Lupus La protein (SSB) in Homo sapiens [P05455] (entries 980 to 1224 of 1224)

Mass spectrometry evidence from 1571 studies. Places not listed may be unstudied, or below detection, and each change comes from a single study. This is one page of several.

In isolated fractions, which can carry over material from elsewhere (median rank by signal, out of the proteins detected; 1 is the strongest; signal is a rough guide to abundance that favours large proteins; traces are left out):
• MHCCLM3 cells, extracellular vesicles [no. 330 of 1500 (1 study)]
• HPDE cells, culture medium [no. 380 of 2000 (1 study)]
• kidney organoids, extracellular matrix [no. 510 of 3500 (1 study)]
• MDA-MB-468 cells, culture medium [no. 420 of 2400 (1 study)]
• HEK293 cells, Sarkosyl-soluble fraction [no. 510 of 3300 (1 study)]
• Huh7 cells, polysomes (Homo sapiens with Poliovirus) [no. 280 of 990 (1 study)]
• pancreatic stellate cells, culture medium [no. 410 of 2100 (1 study)]
• BJ fibroblasts, protein aggregates [no. 340 of 1500 (1 study)]
• induced pluripotent stem cells, culture medium [no. 360 of 1600 (1 study)]
• hippocampus, RIPA buffer extract [no. 580 of 4200 (1 study)]
• HEK293F cells, sucrose cushion pellet [no. 420 of 2000 (1 study)]
• virions (Zaire ebolavirus with Homo sapiens) [no. 540 of 3300 (1 study)]
• IMR-90 cells, soluble fraction [no. 820 of 7100 (1 study)]
• AC16 cells, extracellular vesicles [no. 440 of 2000 (1 study)]
• BxPC-3 cells, culture medium [no. 490 of 2600 (1 study)]
• PLB-985 cells, extracellular vesicles [no. 380 of 1500 (1 study)]
• hippocampus, lysis buffer extract [no. 640 of 4300 (1 study)]
• PC-3 cells, membranes [no. 670 of 4600 (1 study)]
• myotubes, culture medium [no. 500 of 2500 (1 study)]
• NBL-S cells, plasma membrane [no. 700 of 4800 (1 study)]
• HCT116 cells, nucleus [no. 540 of 2900 (2 studies, 520 to 550)]
• HEK293 cells, polysome fractions 9-10 [no. 540 of 2900 (1 study)]
• PLB-985 cells, extracellular vesicles (Homo sapiens with Aspergillus fumigatus) [no. 390 of 1500 (1 study)]
• NGP cells, plasma membrane [no. 740 of 5500 (1 study)]
• skin, cellular extract [no. 390 of 1500 (1 study)]
• LoVo cells, culture medium [no. 460 of 2100 (1 study)]
• HIPEC cells, extracellular vesicles (Homo sapiens with Human betaherpesvirus 5) [no. 480 of 2300 (1 study)]
• MCF-7 cells, extracellular vesicles [no. 470 of 2100 (3 studies, 340 to 590)]
• iPSC-derived motor neurons, synaptosomes [no. 590 of 3300 (1 study)]
• MIA PaCa-2 cells, membranes [no. 490 of 2300 (1 study)]
• lung, soluble fraction [no. 500 of 2300 (1 study)]
• neutrophils, cytosol [no. 420 of 1500 (1 study)]
• Jurkat cells, extracellular vesicles [no. 700 of 4100 (2 studies, 380 to 1000)]
• foreskin fibroblasts, cytoplasm [no. 860 of 5900 (1 study)]
• rhabdomyosarcoma cells, membranes [no. 750 of 4500 (1 study)]
• MDA-MB-231 cells, membranes [no. 750 of 4300 (1 study)]
• MM.1S cells, cell surface [no. 640 of 2900 (1 study)]
• 16HBE14o- cells, microvesicles [no. 740 of 3800 (1 study)]
• MIHA cells, extracellular vesicles [no. 510 of 1800 (1 study)]
• Huh7 cells, nucleus [no. 790 of 4200 (1 study)]
• U2OS cells, mitochondria-enriched membranes [no. 760 of 3900 (1 study)]
• AMO-1 cells, cell surface [no. 660 of 2800 (2 studies, 640 to 680)]
• NB-EBC1 cells, plasma membrane [no. 910 of 5000 (1 study)]
• PC-3 cells, extracellular vesicles [no. 770 of 3600 (1 study)]
• SW480 cells, extracellular vesicles [no. 580 of 2000 (1 study)]
• dental pulp stem cells, culture medium [no. 630 of 2300 (1 study)]
• engineered vascular tissue, ECM-enriched extract (guanidine) [no. 1200 of 7800 (1 study)]
• aorta, whole extract [no. 590 of 2000 (1 study)]
• neuroblastoma xenograft, plasma membrane [no. 860 of 4300 (1 study)]
• MOLM-13 cells, mitochondria [no. 620 of 2100 (1 study)]
• HEK293F cells, microsomes [no. 810 of 3500 (1 study)]
• KBM-7 cells, chromatin [no. 790 of 3200 (1 study)]
• HAP1 cells, mitochondria [no. 750 of 2700 (1 study)]
• iPSC-derived astrocytes, extracellular vesicles (Homo sapiens with JC polyomavirus) [no. 870 of 3600 (1 study)]
• ASC52telo cells, extracellular vesicles [no. 910 of 3700 (1 study)]
• vascular smooth muscle cells, extracellular vesicles [no. 950 of 3900 (1 study)]
• colorectal cancer organoids, culture medium [no. 940 of 3700 (1 study)]
• 16HBE14o- cells, microvesicles (Homo sapiens with Mycobacteroides abscessus) [no. 1100 of 4500 (1 study)]
• iPSC-derived astrocytes, extracellular vesicles [no. 1000 of 3600 (1 study)]
• IMR-5 cells, plasma membrane [no. 1200 of 4500 (1 study)]
• HEK293T cells, extracellular vesicles [no. 1200 of 4200 (1 study)]

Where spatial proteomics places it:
• cytosol (UniProt gives nucleus) [U2OS cells, SGBS adipocytes, THP-1 cells, HaCaT cells, CFBE41o- cells, A549 cells]
• nucleus [NCI-H1568 cells, NCI-H1975 cells, NCI-H2009 cells, NCI-H727 cells, SGBS preadipocytes, iNeurons]

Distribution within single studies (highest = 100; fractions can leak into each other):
• fractions of HEK293 cells: cytosol 100, whole 60, plasma membrane 17, crude membranes 9
• liver sinusoidal endothelial cells 100, hepatic stellate cells 79, Kupffer cells 68, hepatocytes 23
• induced pluripotent stem cells 100, embryoid bodies 98, foreskin fibroblasts 55
• embryonic stem cells 100, embryoid bodies 98, foreskin fibroblasts 49
• embryonic stem cells 100, embryoid bodies 88, foreskin fibroblasts 50
• HEL92.1.7 cells 100, ME-1 cells 84, U-937 cells 60, SET-2 cells 59, down to SD-1 cells 31
• SU.86.86 cells 100, COR-L24 cells 81, TT cells 60, KYSE-270 cells 43
• MIA PaCa-2 cells 100, PL45 cells 67, AsPC-1 cells 59, Hs 766T cells 47
• HEK293T cells 100, U2OS cells 61, RPE1 cells 53, HCT116 cells 48
• HepG2 cells 100, HuH-6 cells 98, PLC/PRF/5 cells 95, HuH-1 cells 89, down to HLE cells 39
• K562 cells 100, A431 cells 56, NCI-H2030 cells 55, BLM cells 46, down to LPS141 cells 34
• lung cancer cell lines culture medium 100, pancreatic cancer cell lines culture medium 91, colorectal cancer cell lines culture medium 82, cancer-associated fibroblasts culture medium 54
• HPAC cells 100, MIA PaCa-2 cells 92, PANC-1 cells 81, Panc 10.05 cells 78, down to SW1990 cells 46
• HepG2 cells 100, Huh-6 cells 97, PLC/PRF/5 cells 95, HuH-1 cells 90, down to HLE cells 39
• NCI-H23 cells culture medium 100, NCI-H1437 cells culture medium 61, NCI-H1975 cells culture medium 35
• astrocytes membranes 100, GIN28 cells membranes 100, GIN8 cells membranes 62, GIN31 cells membranes 45
• PANC-1 and stellate cell co-culture 100, PANC-1 cells 98, pancreatic stellate cells 48
• A2780 cells 100, KURAMOCHI cells 83, SK-OV-3 cells 75, IGROV1 cells 74, down to JHOC-5 cells 43
• fractions of neural stem cells: cytosol 100, whole 89, nucleus 44
• fractions of aorta: heparin cation exchange peak 100, whole extract 14, anion exchange late peak 7
• fractions of MDA-MB-231 cells: large extracellular vesicles 100, small extracellular vesicles 55, blebbisomes 29, motile vesicles 15

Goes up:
• PeS-9 (4 µM, 48 h) vs DMSO vehicle [human 22Rv1 prostate cancer cells]: 1.9× (n=3)
• HSL siRNA knockdown vs control GFP siRNA [conditioned medium of human adipocytes differentiated in culture from adipose-derived stem cells]: 1.8× (n=8)
• SARS-CoV-2 infection vs mock [primary human brain astrocytes cultured from healthy cortical tissue]: 1.4× (n=3)
• HIV-1 and SARS-CoV-2 co-infection vs mock [primary human brain astrocytes cultured from healthy cortical tissue]: 1.5× (n=3)
• 24 h after induction vs uninduced, both DMSO vehicle [chromatin fraction of human BLaER1 cells]: 1.6× (n=3)
• 30 days of differentiation vs undifferentiated stem cells [human neocortex-derived neuroepithelial stem cell cultures]: 1.6× (n=3)
• 60 days of differentiation vs undifferentiated stem cells [human neocortex-derived neuroepithelial stem cell cultures]: 1.7× (n=3)
• 120 days of differentiation vs undifferentiated stem cells [human neocortex-derived neuroepithelial stem cell cultures]: 1.8× (n=2)
• 5 µM FRB44 vs untreated [patient-derived GNS166 glioma stem cells cultured as adherent neural stem cell cultures]: 2× (n=4)
• 5 µM FRB56 vs untreated [patient-derived GNS166 glioma stem cells cultured as adherent neural stem cell cultures]: 1.9× (n=4)
• heat shock vs control [crude chromatin fraction of human HEK293 cells]: 2.2× (n=3)
• heat shock followed by recovery vs control [crude chromatin fraction of human HEK293 cells]: 1.9× (n=3)
• MRPS31 knockout vs wild type [human HEK293 cells]: 1.9× (n=4)
• HNF4A DNA-binding domain deletion vs wild type, at day 9 [hepatic progenitor cells (day 9 of differentiation) derived from human embryonic stem cells]: 1.5× (n=4)
• poliovirus (4 h) vs mock [polysomes isolated from human Huh7 cells]: 1.9× (n=3)
• replicative senescent vs proliferative [NP-40-insoluble fraction of human IMR90 lung fibroblasts]: 1.6× (n=4)
• iPSC 201B7 vs parental dermal fibroblasts [human induced pluripotent stem cells 201B7 vs human dermal fibroblasts HDF1388 in culture]: 2.7× (n=3)
• JC polyomavirus infection (day 14) vs mock infection [small extracellular vesicles from the supernatant of human iPSC-derived astrocytes]: 2× (n=4)
• JC polyomavirus infection (day 21) vs mock infection [small extracellular vesicles from the supernatant of human iPSC-derived astrocytes]: 3× (n=4)
• JC polyomavirus infection (day 28) vs mock infection [small extracellular vesicles from the supernatant of human iPSC-derived astrocytes]: 4.9× (n=4)
• hepatocellular carcinoma tumor vs adjacent non-tumor tissue [liver tissue from patients with hepatocellular carcinoma]: 1.6× (n=124)
• hepatocellular carcinoma tumor vs matched adjacent non-tumor tissue [liver tissue of hepatocellular carcinoma patients]: 1.7× (n=8)
• lymphocyte-rich hepatocellular carcinoma vs adjacent normal tissue [formalin-fixed paraffin-embedded liver tissue from patients with hepatocellular carcinoma]: 1.8× (n=13)
• severe alcohol-related hepatitis vs healthy liver [RIPA-soluble protein fraction of human liver tissue]: 1.7× (n=11)
• alcohol-related cirrhosis vs healthy liver [RIPA-soluble protein fraction of human liver tissue]: 2× (n=11)
• acinar cell carcinoma vs normal [formalin-fixed paraffin-embedded pancreas tissue from people]: 1.7× (n=9)
• pancreatoblastoma vs normal [formalin-fixed paraffin-embedded pancreas tissue from people]: 2× (n=9)
• 5 uM brequinar (7 days) vs DMSO [human PaTu-8902 pancreatic cancer cells]: 1.6× (n=3)
• synovial sarcoma vs undifferentiated pleomorphic sarcoma [formalin-fixed paraffin-embedded soft tissue sarcoma tumours from patients]: 2× (n=8)
• elexacaftor/tezacaftor/ivacaftor therapy (3 months) vs before therapy, in cystic fibrosis [sputum of adults and adolescents]: 1.9× (n=33)
• primary ciliary dyskinesia vs cystic fibrosis before therapy [sputum of adults and adolescents]: 2× (n=29)
• Sertoli cell only syndrome vs obstructive azoospermia with normal spermatogenesis [formalin-fixed paraffin-embedded testis biopsies from men with azoospermia]: 2.2× (n=9)
• H2O2 (20 min) vs untreated [chromatin fraction of human U2OS cells]: 1.6× (n=4)
• H2O2 (60 min) vs untreated [chromatin fraction of human U2OS cells]: 3.3× (n=4)

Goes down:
• 22Rv1 prostate cancer cells vs benign RWPE-1 cells, both in MEM [human 22Rv1 prostate cancer cells vs human RWPE-1 benign prostate epithelial cells]: 1.6× (n=3)
• EBV infection (7 days) vs uninfected [primary B cells isolated from human peripheral blood and cultured]: 1.4× (n=3)
• EBV infection (14 days) vs uninfected [primary B cells isolated from human peripheral blood and cultured]: 1.4× (n=3)
• EBV infection (28 days) vs uninfected [primary B cells isolated from human peripheral blood and cultured]: 1.5× (n=3)
• adipogenic differentiation (14 days) vs undifferentiated [human bone marrow-derived mesenchymal stromal cells expanded in culture]: 2× (n=5)
• cortical organoids (IDMA medium) vs undifferentiated iPSCs [10-week cortical organoids differentiated from human induced pluripotent stem cells vs human induced pluripotent stem cells (UCLiOO017-A-1 line)]: 2.1× (n=3)
• cortical organoids (BrainPhys medium) vs undifferentiated iPSCs [10-week cortical organoids differentiated from human induced pluripotent stem cells vs human induced pluripotent stem cells (UCLiOO017-A-1 line)]: 3.5× (n=3)
• STM METTL3 inhibitor vs DMSO [cultured human cells]: 1.6× (n=4)
• differentiated glioma cells vs glioma stem-like cells [conditioned medium of patient-derived human glioblastoma cell lines MGG4, MGG6 and MGG8]: 5× (n=3)
• V8 protease (24 h) vs vehicle control [culture medium of human HaCaT keratinocytes]: 3× (n=5)
• TSPAN2 overexpression vs CD63 overexpression [extracellular vesicles from human HEK-293T cells]: 1.8× (n=3)
• TSPAN3 overexpression vs CD63 overexpression [extracellular vesicles from human HEK-293T cells]: 2.1× (n=3)
• day 12 of hepatogenic differentiation vs day 0 undifferentiated [human induced pluripotent stem cells undergoing hepatogenic differentiation]: 2.5× (n=4)
• day 12 of HC3X differentiation vs day 0 undifferentiated [human induced pluripotent stem cells undergoing hepatogenic differentiation]: 3.3× (n=4)
• day 20 of HC3X differentiation vs day 0 undifferentiated [human induced pluripotent stem cells undergoing hepatogenic differentiation]: 4× (n=4)
• ionizing radiation-induced senescence vs proliferating cells [human hTERT RPE-1 retinal pigment epithelial cells]: 1.8× (n=4)
• Ngn2-induced neurons (18 days) vs hiPSCs [human hiPSC-derived Ngn2-induced neurons vs human hiPSCs]: 2.7× (n=2)
• day 10 vs day 0 of neuronal differentiation [H9 human embryonic stem cells differentiating into induced neurons by NGN2 induction]: 1.3× (n=2)
• ATG12 knockout vs wild type [day-12 induced neurons derived from human H9 embryonic stem cells]: 1.6× (n=3)
• 9 days of differentiation vs undifferentiated iPSCs [human iPSC-derived NGN2-induced glial-free excitatory neurons (igNeurons) differentiated from iPSCs]: 2× (n=3)
• day 40 neurons vs undifferentiated iPSCs [human iPSC-derived NGN2-induced glial-free excitatory neurons (igNeurons) differentiated from iPSCs]: 4.1× (n=3)
• day 60 vs day 5 of maturation, wild type [human iPSC-derived cardiomyocytes]: 2.2× (n=3)
• day 60 vs day 5 of maturation, cTnC D65A mutant [human iPSC-derived cardiomyocytes]: 1.7× (n=3)
• day 17 of differentiation vs day 0 [human induced pluripotent stem cells differentiated into keratinocytes in culture]: 1.6× (n=5)
• day 7 of neuronal differentiation vs undifferentiated iPSCs [human KOLF2.1J iPSCs differentiated into neurons in culture]: 2.2× (n=5)
• day 10 of neuronal differentiation vs undifferentiated iPSCs [human KOLF2.1J iPSCs differentiated into neurons in culture]: 2× (n=5)
• day 14 of neuronal differentiation vs undifferentiated iPSCs [human KOLF2.1J iPSCs differentiated into neurons in culture]: 2.1× (n=5)
• day 21 of neuronal differentiation vs undifferentiated iPSCs [human KOLF2.1J iPSCs differentiated into neurons in culture]: 2.4× (n=5)
• day 28 of neuronal differentiation vs undifferentiated iPSCs [human KOLF2.1J iPSCs differentiated into neurons in culture]: 2.1× (n=5)
• day 5 vs day 0 of doxycycline-induced NGN3 differentiation [human NGN3-inducible iPSC-derived neurons (NGN3m line) differentiated in culture]: 1.8× (n=3)
• day 5 vs day 3 of doxycycline-induced NGN3 differentiation [human NGN3-inducible iPSC-derived neurons (NGN3m line) differentiated in culture]: 1.9× (n=3)
• day 7 of differentiation vs day 0 iPSCs [human Ff-I01 iPSCs differentiated into hepatocyte-like cells in 2D culture]: 1.5× (n=3)
• day 9 of differentiation vs day 0 iPSCs [human Ff-I01 iPSCs differentiated into hepatocyte-like cells in 2D culture]: 1.6× (n=3)
• day 11 of differentiation vs day 0 iPSCs [human Ff-I01 iPSCs differentiated into hepatocyte-like cells in 2D culture]: 1.9× (n=3)
• day 13 of differentiation vs day 0 iPSCs [human Ff-I01 iPSCs differentiated into hepatocyte-like cells in 2D culture]: 2.8× (n=3); this study has 2 more such comparisons
• apical-out suspension culture vs Matrigel culture, both in differentiation medium for 6 days [human jejunal enteroids derived from adult stem cells]: 1.6× (n=4)
• chronic BRAF-inhibitor resistant vs parental, both DMSO-treated [human K029A melanoma cells]: 2.6× (n=3)
• MYLIP knockdown vs non-targeting control [lysosomes isolated by Lyso-IP from human K562 CRISPRi cells (total lysosomal extract)]: 1.3× (n=3)
• ATP6V1E1 knockdown vs non-targeting control [lysosomes isolated by Lyso-IP from human K562 CRISPRi cells (total lysosomal extract)]: 2.3× (n=3)
• imatinib-resistant ImR vs parental K562, both drug-free [human K562 chronic myeloid leukemia cells and their imatinib-resistant derivative ImR]: 2× (n=4)
• differentiation day 3 (72 h) vs proliferating myoblasts (day -1) [immortalized human KM155C25 skeletal muscle satellite cells]: 1.4× (n=3)
• differentiation day 4 (96 h) vs proliferating myoblasts (day -1) [immortalized human KM155C25 skeletal muscle satellite cells]: 1.7× (n=3)
• day 15 of differentiation vs day 0, wild type [human LUHMES cells differentiated towards neurons in culture]: 2.1× (n=3)
• TGF-β1 (10 days) vs untreated [human MCF10A cells]: 1.4× (n=2)
• palbociclib (7 days) vs DMSO, in serum-containing medium [human MDA-MB-231 breast cancer cells]: 1.8× (n=2)
• palbociclib (7 days) vs DMSO, serum-free medium for the last 24 h [human MDA-MB-231 breast cancer cells]: 1.5× (n=3)
• CPYPP (10 µM, 24 h) vs untreated [human MDA-MB-435 cells]: 1.6× (n=2)
• formalin-fixed paraffin-embedded vs fresh frozen preservation [WHO grade I meningioma tumour tissue from patients]: 3.4× (n=8)
• wild-type COX4I1 cDNA vs empty vector [mitochondria isolated from COX4I1-knockout human MOLM-13 leukemia cells]: 1.4× (n=3)
• differentiation time point 10 vs time point 1 [human iPSC-derived patterned motor neurons]: 1.9× (n=2)
• day 8 vs day 0 of neuronal induction, 2D culture [human ReNcell neural stem cells differentiated into neurons]: 1.5× (n=2)
• day 18 vs day 0 of neuronal induction, 2D culture [human ReNcell neural stem cells differentiated into neurons]: 1.5× (n=2)
• day 18 vs day 0 of neuronal induction, 3D culture [human ReNcell neural stem cells differentiated into neurons]: 1.4× (n=2)
• palbociclib alone (enlarged) vs palbociclib plus Torin1 for 6 days [human RPE1 cells arrested in G1 with palbociclib]: 1.3× (n=3)
• 2 days after wounding vs 1 day after wounding [full-thickness skin biopsies from leg wounds of healthy older adults]: 1.5× (n=14)
• 7 days after wounding vs 1 day after wounding [full-thickness skin biopsies from leg wounds of healthy older adults]: 1.5× (n=14)
• DOT1L inhibitor plus EZH2 inhibitor vs DMSO [human SU-DHL-6 diffuse large B cell lymphoma cells]: 1.6× (n=4)
• postoperative leakage vs no leakage, day 3 after surgery [postoperative abdominal drain fluid from patients after pancreatic surgery]: 1.8× (n=14)
• TNF plus cycloheximide (4 h) vs before treatment [culture supernatant of human THP-1 cells]: 1.8× (n=4)
• PMA-differentiated M0 macrophages vs undifferentiated THP-1 monocytes [PMA-differentiated human THP-1 macrophages vs human THP-1 cells]: 1.6× (n=3)
• squamous cell carcinoma vs basal cell carcinoma [tumour interstitial fluid from human skin tumour biopsies]: 3× (n=7)

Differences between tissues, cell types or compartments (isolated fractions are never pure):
• embryonal carcinoma cells vs foreskin fibroblasts [Homo sapiens]: 1.8× higher (n=3)
• primary adipocytes vs stromal vascular fraction [Homo sapiens]: 1.8× lower (n=7)
• nucleus vs cytoplasm in mock-infected cells [Homo sapiens cultured cells]: 2.8× lower (n=4)
• supermeres vs extracellular vesicle pellet, 2D culture [conditioned medium of human DiFi colorectal cancer cells]: 2.7× higher (n=3)
• exomeres vs extracellular vesicle pellet, 3D culture [conditioned medium of human DiFi colorectal cancer cells]: 5× higher (n=3)
• supermeres vs extracellular vesicle pellet, 3D culture [conditioned medium of human DiFi colorectal cancer cells]: 3.9× higher (n=3)
• embryonic stem cells vs foreskin fibroblasts [Homo sapiens]: 1.9× higher (n=3)
• FOXJ1-positive vs FOXJ1-negative epithelium [laser-microdissected epithelial cells from human fallopian tube lesions and high-grade serous carcinoma]: 1.5× higher (n=25)
• fibroblasts vs embryonic stem cells [Homo sapiens]: 1.6× lower (n=3)
• fibroblastic foci vs IPF alveoli [laser-capture microdissected formalin-fixed lung tissue from humans]: 33× higher (n=12)
• fibroblasts vs iPSCs [Homo sapiens]: 1.6× lower (n=3)
• foreskin fibroblasts vs H9 embryonic stem cells [Homo sapiens]: 2.1× lower (n=3)
• foreskin fibroblasts vs HS980 embryonic stem cells [Homo sapiens]: 2× lower (n=3)
• nuclear vs cytoplasmic fraction, mock-infected [Homo sapiens foreskin fibroblasts]: 2.8× lower (n=3)
• HCT116 vs HCT15 cells, both with BSA vehicle [Homo sapiens]: 1.9× lower (n=6)
• nuclear fraction vs cytoplasmic fraction [Homo sapiens HEK293F cells]: 1.9× lower (n=4)
• hepatic stellate cells vs hepatocytes [Homo sapiens]: 3× higher (n=3)
• HepG2 cells vs PH5CH hepatocytes [Homo sapiens]: 2.5× higher (n=3)
• KURAMOCHI vs CAOV3 cells [Homo sapiens]: 1.8× higher (n=6)
• liver sinusoidal endothelial cells vs hepatocytes [Homo sapiens]: 4.5× higher (n=3)
• low-density vs normal-density neutrophils, both after surgery [Homo sapiens]: 3.7× higher (n=4)
• MCF-7 vs HEK293 cells [Homo sapiens]: 1.6× lower (n=3)
• MoVes vs small EVs [extracellular vesicles from human MDA-MB-231 breast cancer cells]: 3.6× lower (n=3)
• monocytes vs CD8+ T cells [Homo sapiens]: 1.7× lower (n=4)
• extracellular vesicle fraction vs soluble factor fraction [serum-free conditioned medium of human MRC5 lung fibroblasts]: 11× lower (n=5)
• nucleus vs whole cell input [human neural stem cells]: 2× lower (n=4)
• nucleus vs cytosol [human neural stem cells]: 2.2× lower (n=4)
• PC3 vs 22RV1 cells, both vehicle controls in full medium [Homo sapiens]: 2.7× higher (n=2)
• RKO cells vs iPSCs [Homo sapiens]: 1.3× lower (n=3)
• SCC-25 cells vs HSC-6 cells [Homo sapiens]: 1.8× higher (n=3)
• small membrane-bound remnants vs cell lysate [human SW480 colorectal cancer cells]: 8.2× lower (n=3)
• small membrane-bound remnants vs cell lysate [human SW620 colorectal cancer cells]: 14× lower (n=3)
• whole adipose tissue vs stromal vascular fraction [Homo sapiens]: 1.6× lower (n=7)

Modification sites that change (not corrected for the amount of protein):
• K148 acetylation (P05455): HDAC3 knockout with catalytically inactive HDAC3 vs wild type [human HAP1 cells]: 1.5× lower (n=3)
• K174 acetylation (P05455): HDAC3 knockout with catalytically inactive HDAC3 vs wild type [human HAP1 cells]: 1.5× lower (n=3)
• K276 acetylation (P05455): HDAC3 knockout with catalytically inactive HDAC3 vs wild type [human HAP1 cells]: 1.4× lower (n=3)
• K285 acetylation (P05455): HDAC3 knockout with catalytically inactive HDAC3 vs wild type [human HAP1 cells]: 1.5× lower (n=3)
• K328 ubiquitination (GlyGly-Lys) (P05455): SARS-CoV-2 infection (24 h) vs mock [human A549-ACE2 cells]: 1.9× higher (n=4)
• K328 acetylation (P05455): MS-275 (3 µM, 24 h) vs untreated [human HAP1 cells]: 1.4× higher (n=3)
• K328 ubiquitination (GlyGly-lysine) (P05455): TRAF7 knockdown vs GFP shRNA control [human meningeal cells derived from primary cells, cultured in vitro]: 3.3× lower (n=3)
• K360 acetylation (P05455): MS-275 (3 µM, 24 h) vs untreated [human HAP1 cells]: 1.4× higher (n=3)
• K360 acetylation (P05455): KANSL2 knockout vs wild type [human JJN3 multiple myeloma cells]: 1.7× higher (n=4)
• K383 acetylation (P05455): MS-275 (3 µM, 24 h) vs untreated [human HAP1 cells]: 1.4× higher (n=3)
• S225 phosphorylation (P05455): LB-100 (4 µM, 12 h) vs untreated [human SW-480 colorectal adenocarcinoma cells]: 2× lower (n=4)
• S350 phosphorylation (P05455): USP7 inhibitor (2 h) vs untreated [human retinal pigment epithelial cells]: 2× higher (n=3)
• S350 phosphorylation (P05455): USP7 inhibitor (4 h) vs untreated [human retinal pigment epithelial cells]: 1.7× higher (n=2)
• S350 phosphorylation (P05455): okadaic acid vs untreated [human retinal pigment epithelial cells]: 1.5× higher (n=3)
• S350 phosphorylation (P05455): 8 days vs 0 min of differentiation [human pluripotent stem cells differentiating into cerebral organoids]: 1.4× lower (n=4)
• S366 phosphorylation (P05455): CT45 siRNA vs control siRNA, untreated [human 59M ovarian cancer cells]: 2.3× lower (n=4)
• S366 phosphorylation (P05455): CT45 siRNA vs control siRNA, carboplatin [human 59M ovarian cancer cells]: 1.6× lower (n=4)
• S366 phosphorylation (P05455): mavacamten vs DMSO control [human cardiac organoids derived from pluripotent stem cells in culture]: 14× higher (n=4)
• S366 phosphorylation (P05455): activation for 6 h vs unstimulated [human Jurkat T cells]: 2.2× lower (n=3)
• S366 phosphorylation (P05455): MRTX1257 (72 h) vs DMSO [human SW837 colorectal cancer cells]: 2.8× lower (n=4)
• S92 phosphorylation (P05455): vincristine vs untreated [human BE(2)-C MYCN-amplified neuroblastoma cells]: 2.6× higher (n=3)
• S92 phosphorylation (P05455): 30 min anti-IgM stimulation vs unstimulated, both with DMSO solvent [human BL-2 Burkitt lymphoma cells]: 1.3× lower (n=2)
• S92 phosphorylation (P05455): vvDD-IL2 vaccinia virus infection vs mock [human PANC-1 pancreatic carcinoma cells]: 1.3× lower (n=4)
• S92 phosphorylation (P05455): 2 µM rosiglitazone vs solvent control [differentiated human SGBS adipocytes at day 12]: 4.1× lower (n=4)
• S94 phosphorylation (P05455): 30 min anti-IgM stimulation vs unstimulated, both with DMSO solvent [human BL-2 Burkitt lymphoma cells]: 1.3× higher (n=2)
• S94 phosphorylation (P05455): LB-100 (4 µM, 12 h) vs untreated [human SW-480 colorectal adenocarcinoma cells]: 3.1× higher (n=4)
• T362 phosphorylation (P05455): DYRK1A(WT)-SFB overexpression vs parental [human RPE-1 retinal pigment epithelial cells]: 2.2× higher (n=4)
• T362 phosphorylation (P05455): kinase-dead DYRK1A(K188R)-SFB vs wild-type DYRK1A-SFB overexpression [human RPE-1 retinal pigment epithelial cells]: 2.1× lower (n=4)
• T362 phosphorylation (P05455): 2 µM rosiglitazone vs solvent control [differentiated human SGBS adipocytes at day 12]: 2.3× lower (n=4)
• T389 phosphorylation (P05455): USP7 inhibitor (2 h) vs untreated [human retinal pigment epithelial cells]: 1.5× higher (n=3)
• T389 phosphorylation (P05455): USP7 inhibitor (4 h) vs untreated [human retinal pigment epithelial cells]: 2.3× higher (n=2)
• T389 phosphorylation (P05455): okadaic acid vs untreated [human retinal pigment epithelial cells]: 6.3× higher (n=3)
• Y188 tyrosine phosphorylation (P05455): CSK inhibitor (15 min) vs DMSO [human TMD8 B-cell lymphoma cells]: 1.9× lower (n=3)